== UvrABC system protein A (uvrA) in Deinococcus radiodurans [Q46577] ==

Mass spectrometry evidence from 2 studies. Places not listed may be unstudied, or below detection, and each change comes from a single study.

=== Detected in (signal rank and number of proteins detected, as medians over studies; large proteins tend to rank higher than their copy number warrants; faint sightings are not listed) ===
- cultured cells	no. 370 of 1300 (2 studies, 290 to 440)

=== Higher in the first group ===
- 10 kGy ionizing radiation vs unirradiated, 2 h recovery, in Deinococcus radiodurans R1 cultures grown to exponential phase: 2.4x (n=3)
- 10 kGy ionizing radiation vs unirradiated, 4 h recovery, in Deinococcus radiodurans R1 cultures grown to exponential phase: 3.2x (n=3)